== NUDT3 (Diphosphoinositol polyphosphate phosphohydrolase 1), Bos taurus [A2VE79] ==

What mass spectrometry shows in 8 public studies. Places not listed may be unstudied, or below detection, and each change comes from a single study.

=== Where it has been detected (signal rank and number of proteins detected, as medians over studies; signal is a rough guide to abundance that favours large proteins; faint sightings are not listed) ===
soft palate epithelial cells (Bos taurus with Foot-and-mouth disease virus) — #590 of 2400 (1 study)
vitreous humor — #550 of 1200 (1 study)
submandibular gland — #960 of 3100 (1 study)
cerebral cortex — #810 of 1200 (1 study)
sperm — #1400 of 2500 (1 study)
kidney — #2800 of 5200 (1 study)
arcuate nucleus — #3000 of 4300 (1 study)

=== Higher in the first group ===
heat inactivation after EV depletion vs no heat inactivation, in small extracellular vesicles isolated by ultracentrifugation from foetal bovine serum: 1.9-fold (n=3)